PRO2, Gamma-glutamyl phosphate reductase, Saccharomyces cerevisiae [P54885]

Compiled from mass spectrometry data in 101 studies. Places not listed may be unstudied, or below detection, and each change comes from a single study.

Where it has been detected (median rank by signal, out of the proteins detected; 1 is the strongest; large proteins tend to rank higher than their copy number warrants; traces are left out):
* cultured cells: no. 360 of 2800 (93 studies, middle half 280 to 470)
* colonies: no. 450 of 2500 (1 study)
* meiotic cells: no. 750 of 2600 (1 study)

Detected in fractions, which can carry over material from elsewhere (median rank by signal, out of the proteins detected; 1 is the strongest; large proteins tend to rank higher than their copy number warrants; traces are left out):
* cultured cells, cytosol: no. 240 of 2600 (1 study)
* cultured cells, soluble fraction: no. 300 of 2200 (4 studies, 230 to 340)
* cultured cells, nucleus: no. 420 of 3300 (1 study)
* cultured cells, 24,000 g pellet: no. 710 of 3400 (1 study)
* cultured cells, 12,000 g pellet: no. 740 of 3600 (1 study)
* cultured cells, insoluble fraction: no. 710 of 2800 (1 study)
* cultured cells, 3,000 g pellet: no. 850 of 3900 (1 study)
* cultured cells, chromatin: no. 910 of 4300 (2 studies, 630 to 1200)
* cultured cells, 1,000 g pellet: no. 950 of 3900 (1 study)
* cultured cells, 6,000 g pellet: no. 970 of 4000 (1 study)

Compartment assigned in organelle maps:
* cytosol: yeast cells

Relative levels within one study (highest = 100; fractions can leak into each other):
* fractions of cultured cells: whole 100, crude membranes 12, ER membranes, Rtn1 immunoisolation 5, carbonate-washed membranes 4
* fractions of cultured cells: 100 kDa filter retentate 100, 50 kDa filter retentate 37, 30 kDa filter retentate 2
* fractions of cultured cells: cytosol 100, 3,000 g pellet 25, 1,000 g pellet 20, 12,000 g pellet 20, down to 78,000 g pellet 5

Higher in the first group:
* nitrogen limitation (C/N 50) vs carbon limitation — Saccharomyces cerevisiae chemostat cultures at dilution rate 0.2 per hour — 1.6× (n=2)
* Zeocin vs untreated, in wild-type cells — chromatin fraction of alpha-factor G1-arrested Saccharomyces cerevisiae cells — 1.7× (n=3)
* desiccated and rehydrated soluble fraction vs total lysate — clarified lysate of Saccharomyces cerevisiae BY4742 cells from log-phase culture — 2× (n=3)
* prior heat shock vs no heat shock, 1 h glucose starvation — haploid Saccharomyces cerevisiae cells grown in SCD medium — 1.7× (n=4)

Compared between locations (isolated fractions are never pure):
* Elo3-isolated ER membranes vs whole cell lysate — Saccharomyces cerevisiae cells expressing Elo3 bait grown in SCD complete medium — 25× lower (n=3)
* Rtn1-isolated ER membranes vs whole cell lysate — Saccharomyces cerevisiae cells expressing Rtn1 bait grown in SCD complete medium — 12× lower (n=3)